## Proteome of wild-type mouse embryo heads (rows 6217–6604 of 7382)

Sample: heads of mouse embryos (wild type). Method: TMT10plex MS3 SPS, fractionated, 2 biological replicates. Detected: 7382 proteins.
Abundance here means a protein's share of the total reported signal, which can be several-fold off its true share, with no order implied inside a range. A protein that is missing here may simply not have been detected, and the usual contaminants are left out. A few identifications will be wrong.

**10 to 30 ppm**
ATP-binding cassette sub-family D member 1 (Abcd1) [P48410]; Putative protein-lysine deacylase ABHD14B (Abhd14b) [Q8VCR7]; Adrenocortical dysplasia protein (Acd) [Q5EE38]; Acyl-coenzyme A thioesterase 8 (Acot8) [P58137]; Long-chain-fatty-acid--CoA ligase ACSBG1 (Acsbg1) [Q99PU5]; Adenylate cyclase type 4 (Adcy4) [Q91WF3]; Adhesion G protein-coupled receptor E5 (Adgre5) [Q9Z0M6]; 1-acyl-sn-glycerol-3-phosphate acyltransferase epsilon (Agpat5) [Q9D1E8]; ALX homeobox protein 1 (Alx1) [Q8C8B0]; S-adenosylmethionine decarboxylase proenzyme 1 (Amd1) [P0DMN7]; Anoctamin-1 (Ano1) [Q8BHY3]; AP-4 complex subunit mu-1 (Ap4m1) [Q9JKC7]; Amyloid-beta A4 precursor protein-binding family A member 1 (Apba1) [B2RUJ5]; Aprataxin and PNK-like factor (Aplf) [Q9D842]; Apolipoprotein C-I (Apoc1) [P34928]; Apolipoprotein D (Apod) [P51910]; Rho guanine nucleotide exchange factor 17 (Arhgef17) [Q80U35]; ADP-ribosylation factor-like protein 6-interacting protein 1 (Arl6ip1) [Q9JKW0]; Histone chaperone ASF1B (Asf1b) [Q9DAP7]; Asparagine synthetase domain-containing protein 1 (Asnsd1) [Q8BFS9]; Probable phospholipid-transporting ATPase IIB (Atp9b) [P98195]; ATR-interacting protein (Atrip) [Q8BMG1]; Autism susceptibility gene 2 protein homolog (Auts2) [A0A087WPF7]; Axin-1 (Axin1) [O35625]; Beta-1,3-galactosyltransferase 6 (B3galt6) [Q91Z92]; Galactosylgalactosylxylosylprotein 3-beta-glucuronosyltransferase 3 (B3gat3) [P58158]; Ubiquitin carboxyl-terminal hydrolase BAP1 (Bap1) [Q99PU7]; HMG box transcription factor BBX (Bbx) [Q8VBW5]; B-cell CLL/lymphoma 7 protein family member B (Bcl7b) [Q921K9].
BET1-like protein (Bet1l) [O35153]; Bridge-like lipid transfer protein family member 1 (Bltp1) [A2AAE1]; Bridge-like lipid transfer protein family member 3B (Bltp3b) [A2RSJ4]; BLOC-1-related complex subunit 6 (Borcs6) [Q9D6W8]; Breast cancer metastasis-suppressor 1-like protein (Brms1l) [Q3U1T3]; Biotinidase (Btd) [Q8CIF4]; Carbonic anhydrase 3 (Ca3) [P16015]; CDK2-associated and cullin domain-containing protein 1 (Cacul1) [Q8R0X2]; Cell adhesion molecule 2 (Cadm2) [Q8BLQ9]; Calcium/calmodulin-dependent protein kinase type IV (Camk4) [P08414]; Coiled-coil domain-containing protein 112 (Ccdc112) [A0AUP1]; Cyclin-D1-binding protein 1 (Ccndbp1) [Q3TVC7]; CD99 antigen-like protein 2 (Cd99l2) [Q8BIF0]; Codanin-1 (Cdan1) [Q8CC12]; Cell division cycle protein 20 homolog (Cdc20) [Q9JJ66]; Cdc42 effector protein 1 (Cdc42ep1) [Q91W92]; CUGBP Elav-like family member 4 (Celf4) [Q7TSY6]; Centromere protein L (Cenpl) [Q3U3S3]; Centrosomal protein of 57 kDa (Cep57) [Q8CEE0]; Inactive glycosyltransferase 25 family member 3 (Cercam) [A3KGW5]; Carboxylesterase 1C (Ces1c) [P23953]; Carbohydrate sulfotransferase 2 (Chst2) [Q80WV3]; Chondroitin sulfate synthase 1 (Chsy1) [Q6ZQ11]; Cytosolic iron-sulfur assembly component 2A (Ciao2a) [Q9DCL2]; Cytosolic iron-sulfur assembly component 2B (Ciao2b) [Q9D187]; H(+)/Cl(-) exchange transporter 4 (Clcn4) [Q61418]; CKLF-like MARVEL transmembrane domain-containing protein 7 (Cmtm7) [Q9ESD6]; Centriolin (Cntrl) [A2AL36]; Protein cordon-bleu (Cobl) [Q5NBX1].
COP9 signalosome complex subunit 9 (Cops9) [Q3U898]; Ubiquinone biosynthesis O-methyltransferase, mitochondrial (Coq3) [Q8BMS4]; Coronin-2A (Coro2a) [Q8C0P5]; Probable carboxypeptidase X1 (Cpxm1) [Q9Z100]; Complement component receptor 1-like protein (Cr1l) [Q64735]; Cysteine-rich protein 1 (Crip1) [P63254]; CREB-regulated transcription coactivator 3 (Crtc3) [Q91X84]; Cryptochrome-2 (Cry2) [Q9R194]; Gamma-crystallin N (Crygn) [Q8VHL5]; Beta-catenin-interacting protein 1 (Ctnnbip1) [Q9JJN6]; Cortactin-binding protein 2 (Cttnbp2) [B9EJA2]; Cytochrome P450 2S1 (Cyp2s1) [Q9DBX6]; Cytohesin-2 (Cyth2) [P63034]; Uncharacterized protein C6orf47 homolog (D17h6s53e) [Q9Z1R4]; Dysbindin domain-containing protein 1 (Dbndd1) [Q9CZ00]; DDB1- and CUL4-associated factor 12 (Dcaf12) [Q8BGZ3]; DCN1-like protein 3 (Dcun1d3) [Q8K0V2]; L-xylulose reductase (Dcxr) [Q91X52]; DnaJ homolog subfamily C member 25 (Dnajc25) [A2ALW5]; Deoxynucleotidyltransferase terminal-interacting protein 1 (Dnttip1) [Q99LB0]; Dedicator of cytokinesis protein 8 (Dock8) [Q8C147]; Docking protein 1 (Dok1) [P97465]; 2-(3-amino-3-carboxypropyl)histidine synthase subunit 2 (Dph2) [Q9CR25]; A-type potassium channel modulatory protein DPP6 (Dpp6) [Q9Z218]; Dermatan-sulfate epimerase (Dse) [Q8BLI4]; D-aminoacyl-tRNA deacylase 2 (Dtd2) [Q8BHA3]; Denticleless protein homolog (Dtl) [Q3TLR7]; Dystrobrevin alpha (Dtna) [Q9D2N4]; tRNA-dihydrouridine(16/17) synthase [NAD(P)(+)]-like (Dus1l) [Q8C2P3].
Dual specificity protein phosphatase 12 (Dusp12) [Q9D0T2]; Cytoplasmic dynein 2 light intermediate chain 1 (Dync2li1) [Q8K0T2]; Transcription factor E2F3 (E2f3) [O35261]; Extracellular matrix protein 1 (Ecm1) [Q61508]; Erythroid differentiation-related factor 1 (Edrf1) [Q6GQV7]; EF-hand calcium-binding domain-containing protein 7 (Efcab7) [Q8VDY4]; Ephrin-B3 (Efnb3) [O35393]; EH domain-binding protein 1-like protein 1 (Ehbp1l1) [Q99MS7]; Eukaryotic translation initiation factor 1A (Eif1a) [Q60872]; Very long chain fatty acid elongase 1 (Elovl1) [Q9JLJ5]; ER membrane protein complex subunit 6 (Emc6) [Q9CQW0]; Ectoderm-neural cortex protein 1 (Enc1) [O35709]; Endoglin (Eng) [Q63961]; Ectonucleotide pyrophosphatase/phosphodiesterase family member 3 (Enpp3) [Q6DYE8]; Ectonucleoside triphosphate diphosphohydrolase 1 (Entpd1) [P55772]; Protein FAM135A (Fam135a) [Q6NS59]; Protein FAM168A (Fam168a) [Q8BGZ2]; Soluble lamin-associated protein of 75 kDa (Fam169a) [Q5XG69]; Protein FAM32A (Fam32a) [Q9CR80]; Fibulin-5 (Fbln5) [Q9WVH9]; F-box/LRR-repeat protein 17 (Fbxl17) [Q9QZN1]; Fermitin family homolog 1 (Fermt1) [P59113]; FERRY endosomal RAB5 effector complex subunit 3 (Ferry3) [Q91YN0]; Fidgetin-like protein 1 (Fignl1) [Q8BPY9]; Filamin A-interacting protein 1-like (Filip1l) [Q6P6L0]; Forkhead box protein J3 (Foxj3) [Q8BUR3]; Forkhead box protein O1 (Foxo1) [Q9R1E0]; Extracellular matrix organizing protein FRAS1 (Fras1) [Q80T14]; Fucose mutarotase (Fuom) [Q8R2K1].
GATA zinc finger domain-containing protein 1 (Gatad1) [Q920S3]; Ganglioside-induced differentiation-associated protein 1 (Gdap1) [O88741]; Glycerophosphodiester phosphodiesterase 1 (Gde1) [Q9JL56]; GDNF family receptor alpha-2 (Gfra2) [O08842]; Gametogenetin-binding protein 2 (Ggnbp2) [Q5SV77]; Alpha-galactosidase A (Gla) [P51569]; Transcriptional activator GLI3 (Gli3) [Q61602]; Geminin (Gmnn) [O88513]; Golgin subfamily A member 7 (Golga7) [Q91W53]; Glutamate receptor ionotropic, kainate 2 (Grik2) [P39087]; General transcription factor IIH subunit 3 (Gtf2h3) [Q8VD76]; Histone H2A type 2-C (H2ac20) [Q64523]; Histone deacetylase 7 (Hdac7) [Q8C2B3]; Protein HGH1 homolog (Hgh1) [Q8C3I8]; Adenosine 5'-monophosphoramidase HINT3 (Hint3) [Q9CPS6]; Holliday junction recognition protein (Hjurp) [Q6PG16]; Neuron-specific calcium-binding protein hippocalcin (Hpca) [P84075]; (3R)-3-hydroxyacyl-CoA dehydrogenase (Hsd17b8) [P50171]; Intraflagellar transport protein 27 homolog (Ift27) [Q9D0P8]; Immunoglobulin superfamily DCC subclass member 4 (Igdcc4) [Q9EQS9]; Insulin-like growth factor-binding protein 7 (Igfbp7) [Q61581]; Interleukin-1 receptor-associated kinase 4 (Irak4) [Q8R4K2]; Inositol-trisphosphate 3-kinase C (Itpkc) [Q7TS72]; Protein ITPRID2 (Itprid2) [Q922B9]; Junctional cadherin 5-associated protein (Jcad) [Q5DTX6]; Junction-mediating and -regulatory protein (Jmy) [Q9QXM1]; KN motif and ankyrin repeat domain-containing protein 3 (Kank3) [Q9Z1P7]; Kazrin (Kazn) [Q69ZS8]; BTB/POZ domain-containing protein KCTD3 (Kctd3) [Q8BFX3].
Uncharacterized protein KIAA1671 (Kiaa1671) [Q8BRV5]; Kinesin-like protein KIF14 (Kif14) [L0N7N1]; Kinesin-like protein KIF16B (Kif16b) [B1AVY7]; Kelch-like protein 20 (Klhl20) [Q8VCK5]; KICSTOR complex protein kaptin (Kptn) [Q8VCX6]; Laminin subunit gamma-3 (Lamc3) [Q9R0B6]; Serine/threonine-protein kinase LATS1 (Lats1) [Q8BYR2]; LETM1 domain-containing protein 1 (Letmd1) [Q924L1]; Phospholysine phosphohistidine inorganic pyrophosphate phosphatase (Lhpp) [Q9D7I5]; LIM/homeobox protein Lhx9 (Lhx9) [Q9WUH2]; LIM domain kinase 1 (Limk1) [P53668]; Protein lin-28 homolog A (Lin28a) [Q8K3Y3]; Lipoyl amidotransferase LIPT1, mitochondrial (Lipt1) [Q8VCM4]; Rhombotin-1 (Lmo1) [Q924W9]; Ligand of Numb protein X 2 (Lnx2) [Q91XL2]; Leucine-rich repeats and immunoglobulin-like domains protein 2 (Lrig2) [Q52KR2]; Low-density lipoprotein receptor-related protein 2 (Lrp2) [A2ARV4]; Volume-regulated anion channel subunit LRRC8D (Lrrc8d) [Q8BGR2]; Leucine-rich repeat neuronal protein 1 (Lrrn1) [Q61809]; Latent-transforming growth factor beta-binding protein 4 (Ltbp4) [Q8K4G1]; Leucine zipper putative tumor suppressor 2 (Lzts2) [Q91YU6]; ADP-ribose glycohydrolase MACROD1 (Macrod1) [Q922B1]; Melanoma-associated antigen H1 (Mageh1) [Q9NWG9]; Membrane-associated guanylate kinase, WW and PDZ domain-containing protein 2 (Magi2) [Q9WVQ1]; Microtubule-associated protein 1 light chain 3 alpha (Map1lc3a) [Q91VR7]; Mitogen-activated protein kinase 10 (Mapk10) [Q61831]; C-Jun-amino-terminal kinase-interacting protein 1 (Mapk8ip1) [Q9WVI9]; E3 ubiquitin-protein ligase MARCHF6 (Marchf6) [Q6ZQ89]; MAP/microtubule affinity-regulating kinase 4 (Mark4) [Q8CIP4].
Myc-associated zinc finger protein (Maz) [P56671]; Membrane-bound transcription factor site-1 protease (Mbtps1) [Q9WTZ2]; Chromatin modification-related protein MEAF6 (Meaf6) [Q2VPQ9]; Mediator of RNA polymerase II transcription subunit 30 (Med30) [Q9CQI9]; Mediator of RNA polymerase II transcription subunit 9 (Med9) [Q8VCS6]; Myocyte-specific enhancer factor 2D (Mef2d) [Q63943]; Multiple epidermal growth factor-like domains protein 8 (Megf8) [P60882]; Homeobox protein Meis2 (Meis2) [P97367]; Methionine aminopeptidase 1D, mitochondrial (Metap1d) [Q9CPW9]; rRNA N(6)-adenosine-methyltransferase METTL5 (Mettl5) [Q8K1A0]; RNA-binding protein MEX3B (Mex3b) [Q69Z36]; Mitochondrial dynamics protein MID51 (Mief1) [Q8BGV8]; Misshapen-like kinase 1 (Mink1) [Q9JM52]; Myeloid leukemia factor 2 (Mlf2) [Q99KX1]; Protein AF-9 (Mllt3) [A2AM29]; Corrinoid adenosyltransferase MMAB (Mmab) [Q9D273]; MOB kinase activator 3B (Mob3b) [Q8VE04]; Adenylyltransferase and sulfurtransferase MOCS3 (Mocs3) [A2BDX3]; Vacuolar fusion protein MON1 homolog B (Mon1b) [Q8BMQ8]; Mannose-P-dolichol utilization defect 1 protein (Mpdu1) [Q9R0Q9]; DNA-3-methyladenine glycosylase (Mpg) [Q04841]; Large ribosomal subunit protein uL23m (Mrpl23) [O35972]; Large ribosomal subunit protein mL55 (Mrpl55) [Q9CZ83]; Myocardin-related transcription factor A (Mrtfa) [Q8K4J6]; E3 ubiquitin-protein ligase MSL2 (Msl2) [Q69ZF8]; Myotubularin-related protein 10 (Mtmr10) [Q7TPM9]; Mitochondrial transcription rescue factor 1 (Mtres1) [Q9CQF4]; Myosin regulatory light polypeptide 9 (Myl9) [Q9CQ19]; Unconventional myosin-X (Myo10) [F8VQB6].
Myogenesis-regulating glycosidase (Myorg) [Q69ZQ1]; Deubiquitinase MYSM1 (Mysm1) [Q69Z66]; SOSS complex subunit B1 (Nabp2) [Q8R2Y9]; Arylamine N-acetyltransferase 2 (Nat2) [P50295]; Neutral cholesterol ester hydrolase 1 (Nceh1) [Q8BLF1]; Nuclear distribution protein nudE-like 1 (Ndel1) [Q9ERR1]; LIM zinc-binding domain-containing Nebulette (Nebl) [Q9DC07]; Nectin-1 (Nectin1) [Q9JKF6]; Nuclear envelope integral membrane protein 1 (Nemp1) [Q6ZQE4]; Neuroepithelial cell-transforming gene 1 protein (Net1) [Q9Z206]; Nuclear factor 1 X-type (Nfix) [P70257]; Non-homologous end-joining factor 1 (Nhej1) [Q3KNJ2]; Nicotinamide/nicotinic acid mononucleotide adenylyltransferase 1 (Nmnat1) [Q9EPA7]; Pro-neuropeptide Y (Npy) [P57774]; Nuclear receptor subfamily 2 group F member 6 (Nr2f6) [P43136]; Kinetochore-associated protein NSL1 homolog (Nsl1) [Q8K305]; 5-cytosine rRNA methyltransferase NSUN4 (Nsun4) [Q9CZ57]; BDNF/NT-3 growth factors receptor (Ntrk2) [P15209]; Uridine diphosphate glucose pyrophosphatase NUDT14 (Nudt14) [Q9D142]; U8 snoRNA-decapping enzyme (Nudt16) [Q6P3D0]; NTF2-related export protein 2 (Nxt2) [Q3UNA4]; Outer dense fiber protein 2 (Odf2) [A3KGV1]; Protein odr-4 homolog (Odr4) [Q4PJX1]; Metalloendopeptidase OMA1, mitochondrial (Oma1) [Q9D8H7]; 5-oxoprolinase (Oplah) [Q8K010]; Proton-activated chloride channel (Pacc1) [Q9D771]; Probable proline--tRNA ligase, mitochondrial (Pars2) [Q8CFI5]; Pterin-4-alpha-carbinolamine dehydratase 2 (Pcbd2) [Q9CZL5]; [Pyruvate dehydrogenase (acetyl-transferring)] kinase isozyme 2, mitochondrial (Pdk2) [Q9JK42].
PDZ and LIM domain protein 3 (Pdlim3) [O70209]; Period circadian protein homolog 1 (Per1) [O35973]; Peroxisome assembly protein 26 (Pex26) [Q8BGI5]; Peroxisomal biogenesis factor 3 (Pex3) [Q9QXY9]; CDP-diacylglycerol--glycerol-3-phosphate 3-phosphatidyltransferase, mitochondrial (Pgs1) [Q8BHF7]; Phagosome assembly factor 1 (Phaf1) [Q922R1]; Pyridoxal phosphate phosphatase PHOSPHO2 (Phospho2) [Q9D9M5]; PHD and RING finger domain-containing protein 1 (Phrf1) [A6H619]; E3 SUMO-protein ligase PIAS3 (Pias3) [O54714]; Protein PIMREG (Pimreg) [Q8BFY7]; Phosphatidylinositol 4-phosphate 5-kinase type-1 alpha (Pip5k1a) [P70182]; E3 ubiquitin-protein ligase Praja-2 (Pja2) [Q80U04]; Pyruvate kinase PKLR (Pklr) [P53657]; Pleckstrin homology domain-containing family A member 8 (Plekha8) [Q80W71]; Pleckstrin homology domain-containing family F member 2 (Plekhf2) [Q91WB4]; Phospholipid scramblase 3 (Plscr3) [Q9JIZ9]; Plasmalemma vesicle-associated protein (Plvap) [Q91VC4]; Probable thioesterase PNKD (Pnkd) [Q69ZP3]; DNA-directed RNA polymerases I and III subunit RPAC2 (Polr1d) [P97304]; DNA-directed RNA polymerase I subunit RPA34 (Polr1g) [Q76KJ5]; Protection of telomeres protein 1 (Pot1) [Q91WC1]; Protein phosphatase 1 regulatory subunit 14A (Ppp1r14a) [Q91VC7]; Palmitoyl-protein thioesterase 1 (Ppt1) [O88531]; cAMP-dependent protein kinase type I-beta regulatory subunit (Prkar1b) [P12849]; Proline dehydrogenase 1, mitochondrial (Prodh) [Q9WU79]; Prospero homeobox protein 1 (Prox1) [P48437]; Proline-rich protein 14 (Prr14) [Q7TPN9]; Proteasome inhibitor PI31 subunit (Psmf1) [Q8BHL8]; L-seryl-tRNA(Sec) kinase (Pstk) [Q8BP74].
Tyrosine-protein phosphatase non-receptor type 5 (Ptpn5) [P54830]; Pyrroline-5-carboxylate reductase 1, mitochondrial (Pycr1) [Q922W5]; Pyridine nucleotide-disulfide oxidoreductase domain-containing protein 1 (Pyroxd1) [Q3TMV7]; Uncharacterized protein C3orf38 homolog (Q3TTL0); UPF0711 protein C18orf21 homolog (Q5XFZ0); Uncharacterized protein C8orf76 homolog (Q9D2X8); Ras-related protein Rab-11B (Rab11b) [P46638]; Ras-related protein Rab-24 (Rab24) [P35290]; Ras-related protein Rab-33B (Rab33b) [O35963]; RAD51-associated protein 1 (Rad51ap1) [Q8C551]; Ribosomal biogenesis factor (Rbis) [Q0VG62]; RCC1 and BTB domain-containing protein 1 (Rcbtb1) [Q6NXM2]; ATP-dependent DNA helicase Q4 (Recql4) [Q75NR7]; Receptor expression-enhancing protein 3 (Reep3) [Q99KK1]; Raftlin-2 (Rftn2) [Q8CHX7]; Beta-citrylglutamate synthase B (Rimklb) [Q80WS1]; E3 ubiquitin-protein ligase RLIM (Rlim) [Q9WTV7]; E3 ubiquitin-protein ligase RNF10 (Rnf10) [Q3UIW5]; E3 ubiquitin-protein ligase RNF170 (Rnf170) [Q8CBG9]; E3 ubiquitin-protein ligase RNF181 (Rnf181) [Q9CY62]; RING-box protein 2 (Rnf7) [Q9WTZ1]; Large ribosomal subunit protein eL37 (Rpl37) [Q9D823]; Ribonuclease P protein subunit p14 (Rpp14) [Q9CQH8]; Ribonuclease P protein subunit p25-like protein (Rpp25l) [Q99JH1]; RNA pseudouridylate synthase domain-containing protein 1 (Rpusd1) [Q8VCZ8]; Ras-related GTP-binding protein D (Rragd) [Q7TT45]; RNA polymerase I-specific transcription initiation factor RRN3 (Rrn3) [B2RS91]; Retrotransposon-like protein 1 (Rtl1) [Q7M732]; Retrotransposon Gag-like protein 3 (Rtl3) [Q6P1Y1].
Reticulon-3 (Rtn3) [Q9ES97]; RUN domain-containing protein 3A (Rundc3a) [O08576]; Runt-related transcription factor 2 (Runx2) [Q08775]; RWD domain-containing protein 4 (Rwdd4) [Q9CPR1]; Sphingosine 1-phosphate receptor 3 (S1pr3) [Q9Z0U9]; SAYSvFN domain-containing protein 1 (Saysd1) [Q8K190]; Secretory carrier-associated membrane protein 5 (Scamp5) [Q9JKD3]; Sodium channel modifier 1 (Scnm1) [Q8K136]; Protein SCO2 homolog, mitochondrial (Sco2) [Q8VCL2]; Protein transport protein Sec61 subunit alpha isoform 2 (Sec61a2) [Q9JLR1]; Protein Z-dependent protease inhibitor (Serpina10) [Q8R121]; Protein Shroom3 (Shroom3) [Q9QXN0]; Tyrosine-protein phosphatase non-receptor type substrate 1 (Sirpa) [P97797]; NAD-dependent protein deacylase sirtuin-5, mitochondrial (Sirt5) [Q8K2C6]; Homeobox protein SIX5 (Six5) [P70178]; Neutral amino acid transporter B(0) (Slc1a5) [P51912]; Solute carrier family 22 member 17 (Slc22a17) [Q9D9E0]; Mitochondrial outer membrane protein SLC25A46 (Slc25a46) [Q9CQS4]; Solute carrier family 35 member F6 (Slc35f6) [Q8VE96]; Sodium/hydrogen exchanger 1 (Slc9a1) [Q61165]; Mothers against decapentaplegic homolog 2 (Smad2) [Q62432]; Guanine nucleotide exchange protein SMCR8 (Smcr8) [Q3UMB5]; Snurportin-1 (Snupn) [Q80W37]; Sorting nexin-21 (Snx21) [Q3UR97]; Sine oculis-binding protein homolog (Sobp) [Q0P5V2]; Transcription factor SOX-1 (Sox1) [P53783]; Transcription factor SOX-13 (Sox13) [Q04891]; Sperm surface protein Sp17 (Spa17) [Q62252]; Translocon-associated protein subunit delta (Ssr4) [Q62186].
Alpha-2,8-sialyltransferase 8B (St8sia2) [O35696]; STAM-binding protein (Stambp) [Q9CQ26]; Stimulator of interferon genes protein (Sting1) [Q3TBT3]; Syntaxin-16 (Stx16) [Q8BVI5]; SUN domain-containing ossification factor (Suco) [Q8C341]; SUZ RNA-binding domain-containing (Szrd1) [Q6NXN1]; Transcription initiation factor TFIID subunit 10 (Taf10) [Q8K0H5]; Transcription initiation factor TFIID subunit 12 (Taf12) [Q8VE65]; TAF5-like RNA polymerase II p300/CBP-associated factor-associated factor 65 kDa subunit 5L (Taf5l) [Q91WQ5]; Serine/threonine-protein kinase TAO3 (Taok3) [Q8BYC6]; TBC1 domain family member 23 (Tbc1d23) [Q8K0F1]; TBC1 domain family member 25 (Tbc1d25) [A1A5B6]; Transcription factor 7-like 1 (Tcf7l1) [Q9Z1J1]; Transcriptional enhancer factor TEF-5 (Tead3) [P70210]; Transcription factor AP-2-alpha (Tfap2a) [P34056]; Metalloproteinase inhibitor 2 (Timp2) [P25785]; TERF1-interacting nuclear factor 2 (Tinf2) [Q9QXG9]; Tight junction protein ZO-3 (Tjp3) [Q9QXY1]; Transmembrane and coiled-coil domain-containing protein 6 (Tmco6) [Q8BQX5]; Transmembrane emp24 domain-containing protein 5 (Tmed5) [Q9CXE7]; Protein kish-A (Tmem167a) [Q9CR64]; Transmembrane protein 205 (Tmem205) [Q91XE8]; Transmembrane protein 41B (Tmem41b) [Q8K1A5]; Transmembrane and ubiquitin-like domain-containing protein 1 (Tmub1) [Q9JMG3]; Tumor necrosis factor-inducible gene 6 protein (Tnfaip6) [O08859]; Troponin T, slow skeletal muscle (Tnnt1) [O88346]; Troponin T, cardiac muscle (Tnnt2) [P50752]; Mitochondrial import receptor subunit TOM40B (Tomm40l) [Q9CZR3]; Tumor protein p63-regulated gene 1-like protein (Tprg1l) [Q9DBS2].
TPR and ankyrin repeat-containing protein 1 (Trank1) [Q8BV79]; Tripartite motif-containing protein 16 (Trim16) [Q99PP9]; E3 ubiquitin-protein ligase TRIM37 (Trim37) [Q6PCX9]; Tripartite motif-containing protein 59 (Trim59) [Q922Y2]; Tumor protein p53-inducible protein 11 (Trp53i11) [Q4QQM4]; Thiosulfate sulfurtransferase/rhodanese-like domain-containing protein 2 (Tstd2) [Q3U269]; Tetratricopeptide repeat protein 14 (Ttc14) [Q9CSP9]; Gamma-tubulin complex component 5 (Tubgcp5) [Q8BKN5]; Twisted gastrulation protein homolog 1 (Twsg1) [Q9EP52]; Ubiquitin-conjugating enzyme E2 E1 (Ube2e1) [P52482]; Ubiquitin/ISG15-conjugating enzyme E2 L6 (Ube2l6) [Q9QZU9]; Ubiquitin-conjugating enzyme E2 variant 2 (Ube2v2) [Q9D2M8]; Ubinuclein-2 (Ubn2) [Q80WC1]; Ubiquinol-cytochrome-c reductase complex assembly factor 3 (Uqcc3) [Q8K2T4]; U6 snRNA phosphodiesterase 1 (Usb1) [Q91W78]; Ubiquitin carboxyl-terminal hydrolase 36 (Usp36) [B1AQJ2]; Vesicle-associated membrane protein 4 (Vamp4) [O70480]; Vang-like protein 1 (Vangl1) [Q80Z96]; Tubulinyl-Tyr carboxypeptidase 1 (Vash1) [Q8C1W1]; von Hippel-Lindau disease tumor suppressor (Vhl) [P40338]; Vesicle transport through interaction with t-SNAREs homolog 1A (Vti1a) [O89116]; von Willebrand factor (Vwf) [Q8CIZ8]; WD repeat domain-containing protein 83 (Wdr83) [Q9DAJ4]; Protein WWC2 (Wwc2) [Q6NXJ0]; Xylulose kinase (Xylb) [Q3TNA1]; Y-box-binding protein 2 (Ybx2) [Q9Z2C8]; Protein YIF1A (Yif1a) [Q91XB7]; Threonylcarbamoyl-AMP synthase (Yrdc) [Q3U5F4]; Zinc finger and BTB domain-containing protein 14 (Zbtb14) [Q08376].
Zinc finger C4H2 domain-containing protein (Zc4h2) [Q68FG0]; DBF4-type zinc finger-containing protein 2 homolog (Zdbf2) [Q5SS00]; Palmitoyltransferase ZDHHC5 (Zdhhc5) [Q8VDZ4]; mRNA decay activator protein ZFP36L1 (Zfp36l1) [P23950]; mRNA decay activator protein ZFP36L2 (Zfp36l2) [P23949]; Zinc finger FYVE domain-containing protein 21 (Zfyve21) [Q8VCM3]; Zinc finger protein 346 (Znf346) [Q9R0B7]; Zinc finger protein 48 (Znf48) [Q3US17]; Zinc finger protein 568 (Znf568) [E9PYI1]; Zinc finger protein 639 (Znf639) [Q99KZ6]; Zinc finger protein 746 (Znf746) [Q3U133].